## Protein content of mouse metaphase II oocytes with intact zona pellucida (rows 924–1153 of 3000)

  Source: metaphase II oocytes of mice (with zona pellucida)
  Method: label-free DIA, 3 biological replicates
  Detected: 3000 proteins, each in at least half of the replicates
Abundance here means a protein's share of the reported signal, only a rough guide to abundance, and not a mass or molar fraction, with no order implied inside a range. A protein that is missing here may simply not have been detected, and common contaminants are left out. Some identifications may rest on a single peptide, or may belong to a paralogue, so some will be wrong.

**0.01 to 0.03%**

| Gene name | Protein |
| --- | --- |
| Abcf3 | ATP-binding cassette sub-family F member 3 |
| Abhd16a | Phosphatidylserine lipase ABHD16A |
| Abr | Active breakpoint cluster region-related protein |
| Acad11 | Acyl-CoA dehydrogenase family member 11 |
| Acad12 | Acyl-Coenzyme A dehydrogenase family, member 12 |
| Acad9 | Complex I assembly factor ACAD9, mitochondrial |
| Acot7 | Cytosolic acyl coenzyme A thioester hydrolase |
| Adsl | Adenylosuccinate lyase |
| Aimp1 | Aminoacyl tRNA synthase complex-interacting multifunctional protein 1 |
| Aimp2 | Aminoacyl tRNA synthase complex-interacting multifunctional protein 2 |
| Akr1b8 | Aldose reductase-related protein 2 |
| Alad | Delta-aminolevulinic acid dehydratase |
| Aldh16a1 | Aldehyde dehydrogenase family 16 member A1 |
| Alg13 | UDP-N-acetylglucosamine transferase subunit ALG13 |
| Ap1m2 | AP-1 complex subunit mu-2 |
| Ap2b1 | AP-2 complex subunit beta |
| Arf3/Arf1 | ADP-ribosylation factor 3 |
| Arhgef16 | Rho guanine nucleotide exchange factor 16 |
| Arl8a | ADP-ribosylation factor-like protein 8A |
| Arpc2 | Actin-related protein 2/3 complex subunit 2 |
| Arpc5l | Actin-related protein 2/3 complex subunit 5-like protein |
| Arpp19 | cAMP-regulated phosphoprotein 19 |
| Atg5 | Autophagy protein 5 |
| Atl2 | Atlastin-2 |
| Atp2c1 | Calcium-transporting ATPase type 2C member 1 |
| Atp5pf | ATP synthase peripheral stalk subunit F6, mitochondrial |
| Bag6 | Large proline-rich protein BAG6 |
| Baiap2l1 | BAR/IMD domain-containing adapter protein 2-like 1 |
| Bpnt1 | 3'(2'),5'-bisphosphate nucleotidase 1 |
| Bri3 | Membrane protein BRI3 |
| Bscl2 | Seipin |
| Btg4 | Protein BTG4 |
| Bub3 | Mitotic checkpoint protein BUB3 |
| Cat | Catalase |
| Cc2d1b | Coiled-coil and C2 domain-containing protein 1B |
| Ccdc117 | Coiled-coil domain-containing protein 117 |
| Cd55 | Complement decay-accelerating factor, GPI-anchored |
| Cd9 | CD9 antigen |
| Cenpe | Centromere-associated protein E |
| Cep290 | Centrosomal protein of 290 kDa |
| Chmp2b | Charged multivesicular body protein 2b |
| Ciao1 | Probable cytosolic iron-sulfur protein assembly protein CIAO1 |
| Cmc1 | COX assembly mitochondrial protein homolog |
| Cnn3 | Calponin-3 |
| Cox7b | Cytochrome c oxidase subunit 7B, mitochondrial |
| Crk | Adapter molecule crk |
| Ctnnb1 | Catenin beta-1 |
| Cul2 | Cullin-2 |
| Dad1 | Dolichyl-diphosphooligosaccharide--protein glycosyltransferase subunit DAD1 |
| Dcaf11 | DDB1- and CUL4-associated factor 11 |
| Dhrs1 | Dehydrogenase/reductase SDR family member 1 |
| Dlgap5 | Disks large-associated protein 5 |
| Dnajb11 | DnaJ homolog subfamily B member 11 |
| Dnajc9 | DnaJ homolog subfamily C member 9 |
| Dop1b | Protein DOP1B |
| Dpep3 | Dipeptidase 3 |
| Dtx2 | Probable E3 ubiquitin-protein ligase DTX2 |
| Dynll1 | Dynein light chain 1, cytoplasmic |
| Ehd4 | EH domain-containing protein 4 |
| Eif2b1 | Translation initiation factor eIF2B subunit alpha |
| Eif2b4 | Translation initiation factor eIF2B subunit delta |
| Eif2b5 | Translation initiation factor eIF2B subunit epsilon |
| Eif2s2 | Eukaryotic translation initiation factor 2 subunit 2 |
| Eif3b | Eukaryotic translation initiation factor 3 subunit B |
| Eif3i | Eukaryotic translation initiation factor 3 subunit I |
| Eif4e | Eukaryotic translation initiation factor 4E |
| Eif4g2 | Eukaryotic translation initiation factor 4 gamma 2 |
| Elavl2 | ELAV-like protein 2 |
| Etf1 | Eukaryotic peptide chain release factor subunit 1 |
| Etfa | Electron transfer flavoprotein subunit alpha, mitochondrial |
| Fam114a2 | Protein FAM114A2 |
| Fam8a1 | Family with sequence similarity 8, member A1 |
| Farsb | Phenylalanine--tRNA ligase beta subunit |
| Fbxl22 | F-box and leucine-rich protein 22 |
| Fkbp3 | Peptidyl-prolyl cis-trans isomerase FKBP3 |
| Fmnl3 | Formin-like protein 3 |
| Fus | RNA-binding protein FUS |
| Fxr2 | RNA-binding protein FXR2 |
| Gclm | Glutamate--cysteine ligase regulatory subunit |
| Gfer | FAD-linked sulfhydryl oxidase ALR |
| Ggh | Gamma-glutamyl hydrolase |
| Gmps | GMP synthase [glutamine-hydrolyzing] |
| Gna11 | Guanine nucleotide-binding protein subunit alpha-11 |
| Gnai2 | Guanine nucleotide-binding protein G(i) subunit alpha-2 |
| Gnb1 | Guanine nucleotide-binding protein G(I)/G(S)/G(T) subunit beta-1 |
| H3c1/H3c2 | Histone H3.1 |
| Hdac6 | Protein deacetylase HDAC6 |
| Hectd1 | E3 ubiquitin-protein ligase HECTD1 |
| Hint2 | Adenosine 5'-monophosphoramidase HINT2 |
| Hscb | Iron-sulfur cluster co-chaperone protein HscB |
| Hsdl2 | Hydroxysteroid dehydrogenase-like protein 2 |
| Hspa2 | Heat shock-related 70 kDa protein 2 |
| Hspbp1 | Hsp70-binding protein 1 |
| Idh3g | Isocitrate dehydrogenase [NAD] subunit gamma 1, mitochondrial |
| Igsf8 | Immunoglobulin superfamily member 8 |
| Ipo8 | Importin-8 |
| Iqgap1 | Ras GTPase-activating-like protein IQGAP1 |
| Ist1 | IST1 homolog |
| Itpa | Inosine triphosphate pyrophosphatase |
| Kbtbd7 | Kelch repeat and BTB (POZ) domain containing 7 |
| Kit | Mast/stem cell growth factor receptor Kit |
| Kntc1 | Kinetochore-associated protein 1 |
| Lactb | Serine beta-lactamase-like protein LACTB, mitochondrial |
| Letm1 | Mitochondrial proton/calcium exchanger protein |
| Lmna | Prelamin-A/C |
| Lypla2 | Acyl-protein thioesterase 2 |
| Map2k4 | Dual specificity mitogen-activated protein kinase kinase 4 |
| Mapk8 | Mitogen-activated protein kinase 8 |
| Mcm4 | DNA replication licensing factor MCM4 |
| Mcm5 | DNA replication licensing factor MCM5 |
| Mdm4 | Protein Mdm4 |
| Me1 | NADP-dependent malic enzyme |
| Meak7 | MTOR-associated protein MEAK7 |
| Micos10 | MICOS complex subunit Mic10 |
| Micos13 | MICOS complex subunit MIC13 |
| Myo6 | Unconventional myosin-VI |
| Naa30 | N-alpha-acetyltransferase 30 |
| Nans | N-acetylneuraminate-9-phosphate synthase |
| Napa | Alpha-soluble NSF attachment protein |
| Nckap1 | Nck-associated protein 1 |
| Ndufa13 | NADH dehydrogenase [ubiquinone] 1 alpha subcomplex subunit 13 |
| Ndufa2 | NADH dehydrogenase [ubiquinone] 1 alpha subcomplex subunit 2 |
| Ndufs5 | NADH dehydrogenase [ubiquinone] iron-sulfur protein 5 |
| Ngly1 | Peptide-N(4)-(N-acetyl-beta-glucosaminyl)asparagine amidase |
| Nlrp9a | NACHT, LRR and PYD domains-containing protein 9A |
| Nme1 | Nucleoside diphosphate kinase A |
| Nono | Non-POU domain-containing octamer-binding protein |
| Nploc4 | Nuclear protein localization protein 4 homolog |
| Nup98 | Nuclear pore complex protein Nup98-Nup96 |
| Oat | Ornithine aminotransferase, mitochondrial |
| Obox2 | Inactive oocyte-specific homeobox protein 2 |
| Obox5 | Oocyte-specific homeobox protein 5 |
| Ola1 | Obg-like ATPase 1 |
| Oosp1 | Oocyte-secreted protein 1 |
| Oxct1 | Succinyl-CoA:3-ketoacid coenzyme A transferase 1, mitochondrial |
| Oxsr1 | Serine/threonine-protein kinase OSR1 |
| Pafah1b2 | Platelet-activating factor acetylhydrolase IB subunit alpha2 |
| Pak1 | Serine/threonine-protein kinase PAK 1 |
| Pdpk1 | 3-phosphoinositide-dependent protein kinase 1 |
| Pfdn4 | Prefoldin subunit 4 |
| Pgd | 6-phosphogluconate dehydrogenase, decarboxylating |
| Pik3r4 | Phosphoinositide 3-kinase regulatory subunit 4 |
| Pithd1 | PITH domain-containing protein 1 |
| Pramel25 | PRAME like 25 |
| Prc1 | Protein regulator of cytokinesis 1 |
| Prkcd | Protein kinase C delta type |
| Psmb1 | Proteasome subunit beta type-1 |
| Psmb7 | Proteasome subunit beta type-7 |
| Psmc5 | 26S proteasome regulatory subunit 8 |
| Psmc6 | 26S proteasome regulatory subunit 10B |
| Psmd13 | 26S proteasome non-ATPase regulatory subunit 13 |
| Psmd3 | 26S proteasome non-ATPase regulatory subunit 3 |
| Psmd8 | 26S proteasome non-ATPase regulatory subunit 8 |
| Ptgfrn | Prostaglandin F2 receptor negative regulator |
| Ptgr1 | Prostaglandin reductase 1 |
| Puf60 | Poly(U)-binding-splicing factor PUF60 |
| QNG1 | Queuosine 5'-phosphate N-glycosylase/hydrolase |
| Rab10 | Ras-related protein Rab-10 |
| Rab9a | Ras-related protein Rab-9A |
| Rac3 | Ras-related C3 botulinum toxin substrate 3 |
| Rbbp7 | Histone-binding protein RBBP7 |
| Reep5 | Receptor expression-enhancing protein 5 |
| Rnf123 | E3 ubiquitin-protein ligase RNF123 |
| Rpa1 | Replication protein A 70 kDa DNA-binding subunit |
| Rpl18a | Large ribosomal subunit protein eL20 |
| Rpl21 | Large ribosomal subunit protein eL21 |
| Rpl35 | Large ribosomal subunit protein uL29 |
| Rpl38 | Large ribosomal subunit protein eL38 |
| Rpn2 | Dolichyl-diphosphooligosaccharide--protein glycosyltransferase subunit 2 |
| Rps27 | Small ribosomal subunit protein eS27 |
| Rras2 | Ras-related protein R-Ras2 |
| Sall4 | Sal-like protein 4 |
| Samm50 | Sorting and assembly machinery component 50 homolog |
| Sar1b | Small COPII coat GTPase SAR1B |
| Sbds | Ribosome maturation protein SBDS |
| Septin7 | Septin-7 |
| Sh3gl1 | Endophilin-A2 |
| Sh3glb2 | Endophilin-B2 |
| Sh3kbp1 | SH3 domain-containing kinase-binding protein 1 |
| Sirt5 | NAD-dependent protein deacylase sirtuin-5, mitochondrial |
| Slc12a9 | Solute carrier family 12 member 9 |
| Slc16a3 | Monocarboxylate transporter 4 |
| Slc25a15 | Mitochondrial ornithine transporter 1 |
| Slc35b2 | Adenosine 3'-phospho 5'-phosphosulfate transporter 1 |
| Slc45a3 | Solute carrier family 45 member 3 |
| Slc7a5 | Large neutral amino acids transporter small subunit 1 |
| Slc7a6os | Probable RNA polymerase II nuclear localization protein SLC7A6OS |
| Snrpg | Small nuclear ribonucleoprotein G |
| Spast | Spastin |
| Spr | Sepiapterin reductase |
| Spry4 | Protein sprouty homolog 4 |
| Srsf7 | Serine/arginine-rich splicing factor 7 |
| Ssrp1 | FACT complex subunit SSRP1 |
| Stat3 | Signal transducer and activator of transcription 3 |
| Stg | Uncharacterized protein C6orf15 homolog |
| Stmn1 | Stathmin |
| Stt3b | Dolichyl-diphosphooligosaccharide--protein glycosyltransferase subunit STT3B |
| Stub1 | E3 ubiquitin-protein ligase CHIP |
| Suco | SUN domain-containing ossification factor |
| Supt16h | FACT complex subunit SPT16 |
| Surf4 | Surfeit locus protein 4 |
| Sypl1 | Synaptophysin-like protein 1 |
| Tardbp | TAR DNA-binding protein 43 |
| Tbc1d1 | TBC1 domain family member 1 |
| Tcl1a | T-cell leukemia/lymphoma protein 1A |
| Tdrkh | Tudor and KH domain-containing protein |
| Tfb1m | Dimethyladenosine transferase 1, mitochondrial |
| Tigar | Fructose-2,6-bisphosphatase TIGAR |
| Timm10 | Mitochondrial import inner membrane translocase subunit Tim10 |
| Tomm70 | Mitochondrial import receptor subunit TOM70 |
| Tpm3 | Tropomyosin alpha-3 chain |
| Tpp2 | Tripeptidyl-peptidase 2 |
| Trafd1 | TRAF-type zinc finger domain-containing protein 1 |
| Trmt112 | Multifunctional methyltransferase subunit TRM112-like protein |
| Ttc9c | Tetratricopeptide repeat protein 9C |
| Ttll12 | Tubulin--tyrosine ligase-like protein 12 |
| Ube2l3 | Ubiquitin-conjugating enzyme E2 L3 |
| Ube2o | (E3-independent) E2 ubiquitin-conjugating enzyme UBE2O |
| Ubl4a | Ubiquitin-like protein 4A |
| Ubqln1 | Ubiquilin-1 |
| Ubxn1 | UBX domain-containing protein 1 |
| Uvrag | UV radiation resistance-associated protein |
| Vamp3 | Vesicle-associated membrane protein 3 |
| Vcl | Vinculin |
| Vps35 | Vacuolar protein sorting-associated protein 35 |
| Vti1a | Vesicle transport through interaction with t-SNAREs homolog 1A |
| Wars1 | Tryptophan--tRNA ligase, cytoplasmic |
| Xpo7 | Exportin-7 |
| Xrcc5 | X-ray repair cross-complementing protein 5 |
| Znf513 | Zinc finger protein 513 |